## Proteins of phagosomes from wild-type mouse bone marrow-derived macrophages (1 to 264 of 2114)

Bone marrow cells from wild-type C57BL/6 mice were grown into macrophages using L929-conditioned medium. The resting cells were fed beads, and the bead phagosomes were isolated for proteomics. These samples are the wild-type reference in a study of the E3 ubiquitin ligase RNF115, which acts on the phagosome.

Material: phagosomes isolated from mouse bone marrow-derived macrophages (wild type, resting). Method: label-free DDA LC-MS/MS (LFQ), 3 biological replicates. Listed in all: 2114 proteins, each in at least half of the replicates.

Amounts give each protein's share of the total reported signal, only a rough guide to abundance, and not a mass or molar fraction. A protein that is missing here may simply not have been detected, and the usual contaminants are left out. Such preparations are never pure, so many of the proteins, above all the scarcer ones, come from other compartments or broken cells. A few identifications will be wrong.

Prolow-density lipoprotein receptor-related protein 1 (Lrp1): 5.5%, known location: cell membrane and membrane; Integrin beta-2 (Itgb2): 3.3%, known location: cell membrane and membrane raft; Vimentin (Vim): 3.2%, known location: cytoplasm and cytoskeleton; Cathepsin D (Ctsd): 2.6%, known location: lysosome and melanosome; Integrin alpha-M (Itgam): 2.5%, known location: cell membrane and membrane raft; Galectin-3 (Lgals3): 2%, known location: cytoplasm and nucleus; Ras-related protein Rab-7a (Rab7a): 1.6%, known location: cytoplasmic vesicle and phagosome membrane; Stabilin-1 (Stab1): 1.5%, known location: membrane; Guanine nucleotide-binding protein G(i) subunit alpha-2 (Gnai2): 1.5%, known location: cytoplasm and cytoskeleton; Lysozyme C-2 (Lyz2): 1.4%, known location: secreted; Actin, cytoplasmic 1 (Actb): 1.4%, known location: cytoplasm and cytoskeleton; Aminopeptidase N (Anpep): 1.3%, known location: cell membrane.
Endoplasmic reticulum chaperone BiP (Hspa5): 1.3%, known location: endoplasmic reticulum and melanosome; Extended synaptotagmin-1 (Esyt1): 1.3%, known location: endoplasmic reticulum and cell membrane; Amino acid transporter heavy chain SLC3A2 (Slc3a2): 1.2%, known location: apical cell membrane and cell membrane; Glyceraldehyde-3-phosphate dehydrogenase (Gapdh): 1.2%, known location: cytoplasm and cytosol; Macrophage mannose receptor 1 (Mrc1): 1%, known location: endosome membrane and cell membrane; V-type proton ATPase catalytic subunit A (Atp6v1a): 1%, known location: cytoplasm and cytosol; Annexin A1 (Anxa1): 0.98%, known location: nucleus and cytoplasm; Ras-related protein Rab-14 (Rab14): 0.95%, known location: recycling endosome and early endosome membrane; Myoferlin (Myof): 0.89%, known location: cell membrane and nucleus; Elongation factor 1-alpha 1 (Eef1a1): 0.87%, known location: cytoplasm and nucleus; Annexin A5 (Anxa5): 0.82%; Protein disulfide-isomerase A3 (Pdia3): 0.78%, known location: endoplasmic reticulum and melanosome.
Sodium/potassium-transporting ATPase subunit alpha-1 (Atp1a1): 0.74%, known location: cell membrane and basolateral cell membrane; Endoplasmin (Hsp90b1): 0.7%, known location: endoplasmic reticulum and sarcoplasmic reticulum lumen; Heat shock cognate 71 kDa protein (Hspa8): 0.65%, known location: cytoplasm and melanosome; Annexin A2 (Anxa2): 0.65%, known location: secreted and extracellular space; LIM and SH3 domain protein 1 (Lasp1): 0.63%, known location: cytoplasm and cell cortex; Annexin A4 (Anxa4): 0.63%, known location: zymogen granule membrane; Macrophage scavenger receptor types I and II (Msr1): 0.63%, known location: membrane; Receptor-type tyrosine-protein phosphatase C (Ptprc): 0.62%, known location: cell membrane and membrane raft; Ubiquitin-ribosomal protein eL40 fusion protein (Uba52/Ubb/Ubc): 0.61%, known location: cytoplasm and nucleus; Cathepsin B (Ctsb): 0.6%, known location: lysosome and melanosome; Annexin A3 (Anxa3): 0.58%; Transmembrane glycoprotein NMB (Gpnmb): 0.56%, known location: cell membrane and melanosome membrane.
Guanine nucleotide-binding protein G(I)/G(S)/G(T) subunit beta-1 (Gnb1): 0.53%; Myosin-9 (Myh9): 0.52%, known location: cytoplasm and cytoskeleton; Lysosome-associated membrane glycoprotein 1 (Lamp1): 0.52%, known location: lysosome and endosome membrane; CD9 antigen (Cd9): 0.52%, known location: cell membrane and membrane; Tyrosine-protein phosphatase non-receptor type substrate 1 (Sirpa): 0.49%, known location: membrane; Sialoadhesin (Siglec1): 0.48%, known location: cell membrane and secreted; Plasma membrane calcium-transporting ATPase 1 (Atp2b1): 0.44%, known location: cell membrane and basolateral cell membrane; Ras-related protein Rab-11B (Rab11b/Rab11a): 0.44%, known location: recycling endosome membrane and cytoplasmic vesicle; V-type proton ATPase subunit B, brain isoform (Atp6v1b2): 0.43%, known location: apical cell membrane and melanosome; Catalase (Cat): 0.43%, known location: peroxisome; Ras-related protein Rab-5C (Rab5c): 0.43%, known location: cell membrane and early endosome membrane; V-type proton ATPase 116 kDa subunit a 1 (Atp6v0a1): 0.42%, known location: cytoplasmic vesicle and clathrin-coated vesicle membrane.
NADPH--cytochrome P450 reductase (Por): 0.41%, known location: endoplasmic reticulum; Heme oxygenase 1 (Hmox1): 0.41%, known location: endoplasmic reticulum; Calreticulin (Calr): 0.4%, known location: endoplasmic reticulum and cytoplasm; Integrin alpha-V (Itgav): 0.4%, known location: cell membrane and cell junction; Protein disulfide-isomerase (P4hb): 0.39%, known location: endoplasmic reticulum and melanosome; Peroxiredoxin-1 (Prdx1): 0.39%, known location: cytoplasm; Integrin beta-5 (Itgb5): 0.38%, known location: cell membrane; Plectin (Plec): 0.36%, known location: cytoplasm and cytoskeleton; Large ribosomal subunit protein eL38 (Rpl38): 0.35%, known location: cytoplasm; Lysosome-associated membrane glycoprotein 2 (Lamp2): 0.35%, known location: lysosome and endosome membrane; ATP-dependent RNA helicase DDX3X (Ddx3x/D1Pas1): 0.34%, known location: cell membrane and nucleus; Ras-related protein Rap-1A (Rap1a): 0.32%, known location: cell membrane and cell junction.
Apolipoprotein E (Apoe): 0.32%, known location: secreted and extracellular space; ATP synthase F(1) complex catalytic subunit beta, mitochondrial (Atp5f1b): 0.31%, known location: mitochondrion; Heterogeneous nuclear ribonucleoproteins A2/B1 (Hnrnpa2b1): 0.31%, known location: nucleus and nucleoplasm; Ras-related protein Rab-1A (Rab1a): 0.31%, known location: Golgi and endoplasmic reticulum; Macrosialin (Cd68): 0.3%, known location: endosome membrane and lysosome; Leucyl-cystinyl aminopeptidase (Lnpep): 0.3%, known location: cell membrane and endomembrane system; Calnexin (Canx): 0.29%, known location: endoplasmic reticulum and mitochondrion; Stomatin (Stom): 0.29%, known location: cell membrane and cytoplasm; Plexin-B2 (Plxnb2): 0.29%, known location: cell membrane; Neuropilin-1 (Nrp1): 0.28%, known location: mitochondrion and cell membrane; H-2 class I histocompatibility antigen, D-B alpha chain (H2-D1/H2-L): 0.28%, known location: membrane; Progranulin (Grn): 0.27%, known location: secreted and lysosome.
Macrophage-expressed gene 1 protein (Mpeg1): 0.27%, known location: cytoplasmic vesicle membrane and cytoplasmic vesicle; V-type proton ATPase subunit d 1 (Atp6v0d1): 0.26%, known location: membrane and lysosome; Programmed cell death 6-interacting protein (Pdcd6ip): 0.26%, known location: cytoplasm and cytosol; RNA-binding protein 3 (Rbm3): 0.26%, known location: nucleus and cytoplasm; Annexin A6 (Anxa6): 0.26%, known location: cytoplasm and melanosome; ATP synthase F(1) complex subunit alpha, mitochondrial (Atp5f1a): 0.25%, known location: mitochondrion and cell membrane; Transgelin-2 (Tagln2): 0.25%; Moesin (Msn): 0.25%, known location: cell membrane and cytoplasm; Tyrosine-protein kinase Lyn (Lyn): 0.24%, known location: cell membrane and nucleus; V-type proton ATPase subunit E 1 (Atp6v1e1): 0.24%, known location: apical cell membrane and cytoplasmic vesicle; Probable ATP-dependent RNA helicase DDX5 (Ddx5): 0.23%, known location: nucleus and nucleolus; Ras-related C3 botulinum toxin substrate 1 (Rac1): 0.23%, known location: cell membrane and melanosome.
Rho-related GTP-binding protein RhoG (Rhog): 0.23%, known location: cell membrane; Early endosome antigen 1 (Eea1): 0.22%, known location: cytoplasm and early endosome membrane; Ras-related protein Rab-6A (Rab6a): 0.22%, known location: Golgi and cytoplasmic vesicle; Clathrin heavy chain 1 (Cltc): 0.22%, known location: cytoplasmic vesicle membrane and membrane; Talin-1 (Tln1): 0.22%, known location: cell projection and ruffle membrane; Aldehyde dehydrogenase, mitochondrial (Aldh2): 0.22%, known location: mitochondrion; CD166 antigen (Alcam): 0.22%, known location: cell membrane and cell projection; Dolichyl-diphosphooligosaccharide--protein glycosyltransferase subunit 1 (Rpn1): 0.2%, known location: endoplasmic reticulum; CD48 antigen (Cd48): 0.2%, known location: cell membrane and membrane raft; Cation-independent mannose-6-phosphate receptor (Igf2r): 0.2%, known location: Golgi and endosome membrane; Integrin beta-1 (Itgb1): 0.19%, known location: cell membrane and cell projection; 55 kDa erythrocyte membrane protein (Mpp1): 0.19%, known location: cell membrane and cell projection.
Sphingosine-1-phosphate lyase 1 (Sgpl1): 0.19%, known location: endoplasmic reticulum; Protein disulfide-isomerase A6 (Pdia6): 0.18%, known location: endoplasmic reticulum and cell membrane; Sodium/potassium-transporting ATPase subunit beta-3 (Atp1b3): 0.18%, known location: apical cell membrane and basolateral cell membrane; Transferrin receptor protein 1 (Tfrc): 0.17%, known location: cell membrane and melanosome; Fibronectin (Fn1): 0.17%, known location: secreted and extracellular space; Unconventional myosin-Va (Myo5a): 0.17%; CD180 antigen (Cd180): 0.17%, known location: cell membrane; Complement component C1q receptor (Cd93): 0.17%, known location: cell membrane; Syntaxin-7 (Stx7): 0.17%, known location: early endosome membrane; Reticulon-4 (Rtn4): 0.17%, known location: endoplasmic reticulum and cell membrane; Neutral cholesterol ester hydrolase 1 (Nceh1): 0.16%, known location: cell membrane and microsome; Synaptosomal-associated protein 23 (Snap23): 0.16%, known location: cell membrane and synapse.
Ras-related protein Rab-8A (Rab8a): 0.16%, known location: cell membrane and Golgi; NADPH oxidase 2 (Cybb): 0.16%, known location: cell membrane; CD44 antigen (Cd44): 0.16%, known location: cell membrane and cell projection; Cation-dependent mannose-6-phosphate receptor (M6pr): 0.15%, known location: lysosome; Cathepsin S (Ctss): 0.15%, known location: lysosome and secreted; Ras-related protein Rap-2b (Rap2b): 0.15%, known location: recycling endosome membrane; T-lymphocyte surface antigen Ly-9 (Ly9): 0.15%, known location: membrane and cell membrane; Guanine nucleotide-binding protein G(I)/G(S)/G(T) subunit beta-2 (Gnb2): 0.15%, known location: cytoplasm and perinuclear region; Transient receptor potential cation channel subfamily V member 2 (Trpv2): 0.15%, known location: cell membrane and cytoplasm; Vesicle-associated membrane protein 8 (Vamp8): 0.15%, known location: lysosome and late endosome membrane; Annexin A7 (Anxa7): 0.15%; Macrophage-capping protein (Capg): 0.14%, known location: nucleus and cytoplasm.
Tubulin beta-5 chain (Tubb5): 0.14%, known location: cytoplasm and cytoskeleton; Ras-related protein Rab-2A (Rab2a): 0.14%, known location: endoplasmic reticulum and melanosome; RNA-binding protein FUS (Fus): 0.14%, known location: nucleus; Sorting nexin-8 (Snx8): 0.14%, known location: early endosome membrane; Peroxiredoxin-4 (Prdx4): 0.13%, known location: cytoplasm and endoplasmic reticulum; Dihydropyrimidinase-related protein 2 (Dpysl2): 0.13%, known location: cytoplasm and cytosol; High affinity immunoglobulin epsilon receptor subunit gamma (Fcer1g): 0.13%, known location: cell membrane; Leucine-rich repeat-containing protein 25 (Lrrc25): 0.13%, known location: membrane and cytoplasm; Ras-related protein Rab-8B (Rab8b): 0.13%, known location: cell membrane and cytoplasmic vesicle; ADP-ribosylation factor-like protein 8B (Arl8b): 0.13%, known location: late endosome membrane and lysosome; Guanine nucleotide-binding protein G(q) subunit alpha (Gnaq): 0.13%, known location: cell membrane and Golgi; RNA-binding protein EWS (Ewsr1): 0.12%, known location: nucleus and cytoplasm.
Peptidyl-prolyl cis-trans isomerase B (Ppib): 0.12%, known location: endoplasmic reticulum and melanosome; Raftlin (Rftn1): 0.12%, known location: cell membrane and cytoplasm; Paired immunoglobulin-like receptor B (Pirb): 0.12%, known location: cell membrane; Tubulin alpha-1B chain (Tuba1b): 0.12%, known location: cytoplasm and cytoskeleton; Endoplasmic reticulum resident protein 29 (Erp29): 0.12%, known location: endoplasmic reticulum and melanosome; Dolichyl-diphosphooligosaccharide--protein glycosyltransferase 48 kDa subunit (Ddost): 0.12%, known location: endoplasmic reticulum; Ubiquitin-associated protein 2-like (Ubap2l): 0.12%, known location: nucleus and chromosome; V-type proton ATPase subunit G 1 (Atp6v1g1): 0.12%, known location: apical cell membrane; Neuroplastin (Nptn): 0.12%, known location: cell membrane and postsynaptic density; Prosaposin (Psap): 0.12%, known location: secreted and lysosome; Pyruvate kinase PKM (Pkm): 0.11%, known location: cytoplasm and nucleus; Ras-related protein Rab-32 (Rab32): 0.11%, known location: mitochondrion and cytoplasmic vesicle.
Hematopoietic lineage cell-specific protein (Hcls1): 0.11%, known location: mitochondrion; Ras-related protein Ral-A (Rala): 0.11%, known location: cell membrane and cleavage furrow; Vesicle-associated membrane protein 3 (Vamp3): 0.11%, known location: early endosome membrane and recycling endosome membrane; Integrin alpha-L (Itgal): 0.11%, known location: cell membrane; Aldehyde dehydrogenase family 3 member B1 (Aldh3b1): 0.11%, known location: cell membrane; Cathepsin Z (Ctsz): 0.11%, known location: lysosome; Ras-related protein Rab-10 (Rab10): 0.11%, known location: cytoplasmic vesicle membrane and Golgi; Syntenin-1 (Sdcbp): 0.11%, known location: cell junction and focal adhesion; Disintegrin and metalloproteinase domain-containing protein 8 (Adam8): 0.11%, known location: membrane; Sarcoplasmic/endoplasmic reticulum calcium ATPase 2 (Atp2a2): 0.1%, known location: endoplasmic reticulum and sarcoplasmic reticulum membrane; V-type proton ATPase subunit H (Atp6v1h): 0.1%, known location: cytoplasmic vesicle and clathrin-coated vesicle membrane; Phosphatidylinositol 3,4,5-trisphosphate 5-phosphatase 1 (Inpp5d): 0.1%, known location: cytoplasm and cell membrane.
Ectonucleoside triphosphate diphosphohydrolase 1 (Entpd1): 0.1%, known location: membrane and caveola; 60 kDa heat shock protein, mitochondrial (Hspd1): 0.099%, known location: mitochondrion; Stress-70 protein, mitochondrial (Hspa9): 0.098%, known location: mitochondrion and nucleus; Ras GTPase-activating-like protein IQGAP1 (Iqgap1): 0.098%, known location: cell membrane and nucleus; Polyadenylate-binding protein 1 (Pabpc1): 0.097%, known location: cytoplasm and stress granule; Eukaryotic translation initiation factor 4H (Eif4h): 0.096%, known location: cytoplasm and perinuclear region; Sorting nexin-3 (Snx3): 0.095%, known location: early endosome and cytoplasmic vesicle; Non-selective voltage-gated ion channel VDAC2 (Vdac2): 0.095%, known location: mitochondrion and membrane; Heterogeneous nuclear ribonucleoprotein K (Hnrnpk): 0.095%, known location: cytoplasm and nucleus; Oxysterol-binding protein-related protein 8 (Osbpl8): 0.095%, known location: endoplasmic reticulum and nucleus; Platelet glycoprotein 4 (Cd36): 0.094%, known location: cell membrane and apical cell membrane; NPC intracellular cholesterol transporter 1 (Npc1): 0.092%, known location: late endosome membrane and lysosome.
Neuropilin-2 (Nrp2): 0.091%, known location: membrane; Alpha-2-macroglobulin receptor-associated protein (Lrpap1): 0.091%, known location: rough endoplasmic reticulum lumen and endoplasmic reticulum; Galectin-9 (Lgals9): 0.09%, known location: cytoplasm and nucleus; Charged multivesicular body protein 4b (Chmp4b): 0.09%, known location: cytoplasm and cytosol; Sterol carrier protein 2 (Scp2): 0.09%, known location: cytoplasm and peroxisome; Syntaxin-12 (Stx12): 0.088%, known location: endosome membrane and Golgi; Integrin alpha-6 (Itga6): 0.088%, known location: cell membrane; H-2 class I histocompatibility antigen, K-B alpha chain (H2-K1): 0.087%, known location: membrane; Annexin A11 (Anxa11): 0.086%, known location: cytoplasm and melanosome; Heterogeneous nuclear ribonucleoprotein M (Hnrnpm): 0.085%, known location: nucleus; Monocyte differentiation antigen CD14 (Cd14): 0.085%, known location: cell membrane and secreted; Actin, alpha skeletal muscle (Acta1/Actc1/Actg2/…): 0.085%, known location: cytoplasm and cytoskeleton.
UDP-glucuronosyltransferase 1A7 (Ugt1a7/Ugt1a9): 0.085%, known location: endoplasmic reticulum; Cysteine and glycine-rich protein 1 (Csrp1): 0.084%, known location: nucleus; Secretory carrier-associated membrane protein 3 (Scamp3): 0.084%, known location: membrane; Dolichyl-diphosphooligosaccharide--protein glycosyltransferase subunit 2 (Rpn2): 0.084%, known location: endoplasmic reticulum; Glutamate dehydrogenase 1, mitochondrial (Glud1): 0.083%, known location: mitochondrion and endoplasmic reticulum; ADP/ATP translocase 2 (Slc25a5): 0.083%, known location: mitochondrion and membrane; Toll-like receptor 13 (Tlr13): 0.083%, known location: endosome membrane; Lysosome membrane protein 2 (Scarb2): 0.082%, known location: lysosome; Zyxin (Zyx): 0.082%, known location: cytoplasm and cytoskeleton; Filamin-A (Flna): 0.082%, known location: cytoplasm and cell cortex; Heterogeneous nuclear ribonucleoprotein A1 (Hnrnpa1): 0.081%, known location: nucleus and cytoplasm; NADH-cytochrome b5 reductase 3 (Cyb5r3): 0.081%, known location: endoplasmic reticulum and mitochondrion.
Cell division control protein 42 homolog (Cdc42): 0.081%, known location: cell membrane and midbody; Alpha-soluble NSF attachment protein (Napa): 0.08%, known location: cell membrane; SLAM family member 5 (Cd84): 0.08%, known location: cell membrane; von Willebrand factor A domain-containing protein 5A (Vwa5a): 0.08%; FK506-binding protein 15 (Fkbp15): 0.08%, known location: cytoplasm and cell projection; Guanine nucleotide-binding protein G(s) subunit alpha isoforms short (Gnas): 0.08%, known location: cell membrane; Histone H2A type 2-C (H2ac20/Hist2h2aa1): 0.079%, known location: nucleus and chromosome; RUN and FYVE domain-containing protein 1 (Rufy1): 0.079%, known location: early endosome membrane; Band 4.1-like protein 2 (Epb41l2): 0.078%, known location: cytoplasm and cytoskeleton; Beta-glucuronidase (Gusb): 0.077%, known location: lysosome and endoplasmic reticulum; GTPase KRas (Kras): 0.077%, known location: cell membrane and endomembrane system; Low affinity immunoglobulin gamma Fc region receptor II (Fcgr2): 0.077%, known location: cell membrane and cytoplasm.
Non-selective voltage-gated ion channel VDAC1 (Vdac1): 0.077%, known location: mitochondrion and cell membrane; Peroxisomal multifunctional enzyme type 2 (Hsd17b4): 0.076%, known location: peroxisome; Heterogeneous nuclear ribonucleoprotein A3 (Hnrnpa3): 0.076%, known location: nucleus; Isoleucine--tRNA ligase, mitochondrial (Iars2): 0.076%, detected in 2 of 3, known location: mitochondrion; Guanine nucleotide-binding protein G(i) subunit alpha-3 (Gnai3): 0.075%, known location: cytoplasm and cell membrane; AP-2 complex subunit alpha-2 (Ap2a2): 0.075%, known location: cell membrane and membrane; Hypoxia up-regulated protein 1 (Hyou1): 0.075%, known location: endoplasmic reticulum; V-type proton ATPase subunit C 1 (Atp6v1c1): 0.075%, known location: cytoplasmic vesicle and secretory vesicle; Probable ATP-dependent RNA helicase DDX17 (Ddx17): 0.075%, known location: nucleus and nucleolus; UDP-glucose:glycoprotein glucosyltransferase 1 (Uggt1): 0.075%, known location: endoplasmic reticulum; AP-2 complex subunit beta (Ap2b1): 0.073%, known location: cell membrane and membrane; Lysosomal protective protein (Ctsa): 0.072%, known location: lysosome.
Tyrosine-protein kinase HCK (Hck): 0.071%, known location: cytoplasmic vesicle and secretory vesicle; Voltage-gated hydrogen channel 1 (Hvcn1): 0.071%, known location: cell membrane and apical cell membrane; SAP domain-containing ribonucleoprotein (Sarnp): 0.07%, known location: nucleus; Vacuolar protein sorting-associated protein 35 (Vps35): 0.07%, known location: cytoplasm and membrane; Transmembrane protein 43 (Tmem43): 0.07%, known location: endoplasmic reticulum and nucleus; Lysophosphatidylserine lipase ABHD12 (Abhd12): 0.07%, known location: endoplasmic reticulum and mitochondrion; Leukocyte immunoglobulin-like receptor subfamily B member 4A (Lilrb4a): 0.07%, known location: cell membrane; Jupiter microtubule associated homolog 2 (Jpt2): 0.069%, known location: cytoplasm and nucleus; SERPINE1 mRNA-binding protein 1 (Serbp1): 0.069%, known location: cytoplasm and nucleus; Ras-related protein Rab-1B (Rab1b): 0.069%, known location: cytoplasm and membrane; Guanine nucleotide-binding protein subunit alpha-13 (Gna13): 0.069%, known location: membrane and melanosome; Ras GTPase-activating protein-binding protein 1 (G3bp1): 0.068%, known location: cytoplasm and cytosol.
Integrin alpha-5 (Itga5): 0.068%, known location: cell membrane and cell junction; Splicing factor, proline- and glutamine-rich (Sfpq): 0.067%, known location: nucleus and cytoplasm; Sodium/potassium-transporting ATPase subunit alpha-3 (Atp1a3): 0.067%, known location: cell membrane; Vesicle-associated membrane protein-associated protein A (Vapa): 0.067%, known location: endoplasmic reticulum and cell membrane; Cofilin-1 (Cfl1): 0.066%, known location: nucleus and cytoplasm; Cysteine-rich protein 1 (Crip1): 0.066%; Synaptic vesicle membrane protein VAT-1 homolog (Vat1): 0.066%, known location: cytoplasm and mitochondrion; Rabankyrin-5 (Ankfy1): 0.065%, known location: cytoplasm and endosome membrane; Histone H4 (H4c1): 0.064%, known location: nucleus and chromosome; Ragulator complex protein LAMTOR1 (Lamtor1): 0.064%, known location: lysosome and late endosome membrane; Beta-hexosaminidase subunit beta (Hexb): 0.064%, known location: lysosome and cytoplasmic vesicle; Heat shock protein HSP 90-beta (Hsp90ab1): 0.063%, known location: cytoplasm and melanosome.
Embigin (Emb): 0.062%, known location: cell membrane and synapse; Fructose-bisphosphate aldolase A (Aldoa): 0.062%, known location: cytoplasm and myofibril; Transmembrane emp24 domain-containing protein 10 (Tmed10): 0.061%, known location: endoplasmic reticulum and Golgi; Sorting nexin-5 (Snx5): 0.061%, known location: endosome and early endosome; Protein disulfide-isomerase A4 (Pdia4): 0.061%, known location: endoplasmic reticulum and melanosome; EH domain-containing protein 4 (Ehd4): 0.061%, known location: early endosome membrane and recycling endosome membrane; Anoctamin-6 (Ano6): 0.061%, known location: cell membrane; NPC intracellular cholesterol transporter 2 (Npc2): 0.06%, known location: secreted and endoplasmic reticulum; Alpha-enolase (Eno1): 0.06%, known location: cytoplasm and cell membrane; Peptidyl-prolyl cis-trans isomerase A (Ppia): 0.06%, known location: cytoplasm and secreted; Large ribosomal subunit protein uL14 (Rpl23): 0.06%, known location: cytoplasm; WASH complex subunit 2 (Washc2): 0.06%, known location: early endosome membrane and cell membrane.
Dynamin-2 (Dnm2): 0.059%, known location: cytoplasm and cytoskeleton; Sortilin (Sort1): 0.059%, known location: Golgi and endosome membrane; ATP-dependent translocase ABCB1 (Abcb1b): 0.059%, known location: cell membrane and apical cell membrane; Neutral alpha-glucosidase AB (Ganab): 0.059%, known location: endoplasmic reticulum and Golgi; Ribosome-binding protein 1 (Rrbp1): 0.059%, known location: endoplasmic reticulum; V-type proton ATPase 16 kDa proteolipid subunit c (Atp6v0c): 0.058%, known location: cytoplasmic vesicle and clathrin-coated vesicle membrane; Ras-related protein Rab-21 (Rab21): 0.058%, known location: endoplasmic reticulum and Golgi; Macrophage colony-stimulating factor 1 receptor (Csf1r): 0.057%, known location: cell membrane; Acid ceramidase (Asah1): 0.057%, known location: lysosome and secreted; Solute carrier family 25 member 3 (Slc25a3): 0.057%, known location: mitochondrion; Sorting nexin-2 (Snx2): 0.057%, known location: early endosome membrane and cell projection; Ras-related protein Rab-31 (Rab31): 0.057%, known location: early endosome and Golgi.

The most abundant proteins are typical of a maturing macrophage phagosome. They include the scavenger and uptake receptors LRP1, MRC1, MSR1 and stabilin-1, and the integrin CD11b/CD18 (Itgam, Itgb2). Rab7a, LAMP1, cathepsins D and B and the V-type ATPase are also prominent, showing that the phagosomes had fused with late endosomes and lysosomes.